## Mitochondrial import receptor subunit TOM40 homolog (TOMM40), Bos taurus

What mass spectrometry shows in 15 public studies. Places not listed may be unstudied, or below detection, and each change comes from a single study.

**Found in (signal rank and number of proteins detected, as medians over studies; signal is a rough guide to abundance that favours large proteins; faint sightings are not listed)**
  blastocyst [#530 of 2200 (2 studies, 390 to 660)]
  sperm [#580 of 1700 (3 studies, 420 to 810)]
  granulosa cells [#1100 of 4100 (1 study)]
  4-6 cell embryo [#670 of 1600 (1 study)]
  testis [#1300 of 4400 (1 study)]
  embryo [#870 of 1700 (1 study)]
  8-12 cell embryo [#840 of 1600 (1 study)]
  rumen epithelium [#1200 of 3000 (1 study)]
  myoblasts [#1500 of 4800 (1 study)]
  peripheral blood lymphocytes [#1200 of 1900 (1 study)]
  soft palate epithelial cells (Bos taurus with Foot-and-mouth disease virus) [#1500 of 2400 (1 study)]
  anterior pituitary [#1900 of 3800 (1 study)]
  kidney [#2300 of 5200 (1 study)]

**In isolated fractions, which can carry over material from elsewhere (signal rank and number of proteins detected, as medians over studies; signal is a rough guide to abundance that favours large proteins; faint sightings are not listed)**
  heart, mitochondria [#220 of 3500 (1 study)]